**Hsf5, Heat shock factor protein 5 in Mus musculus**

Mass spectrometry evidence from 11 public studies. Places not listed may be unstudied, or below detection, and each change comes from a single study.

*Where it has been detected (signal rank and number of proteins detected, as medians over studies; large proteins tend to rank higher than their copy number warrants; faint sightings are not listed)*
• round spermatids  #1300 of 6100 (2 studies, 1000 to 1500)
• testis  #2500 of 5500 (6 studies, 1400 to 6900)

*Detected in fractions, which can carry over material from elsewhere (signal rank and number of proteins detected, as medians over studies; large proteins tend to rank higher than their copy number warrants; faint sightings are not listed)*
• pachytene/diplotene/diakinesis spermatocytes, chromatin  #270 of 2000 (1 study)

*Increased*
• postnatal day 10 vs day 5 [oocytes isolated from mouse ovaries]: 11× (n=6)
• zygotene vs leptotene spermatocytes [sorted male germ cells from mouse testis]: 2.4× (n=3)
• early pachytene vs zygotene spermatocytes [sorted male germ cells from mouse testis]: 81× (n=3)

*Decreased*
• human aromatase overexpression (AROM+) vs wild type [testis of 11-month-old male mice]: 1.9× (n=3)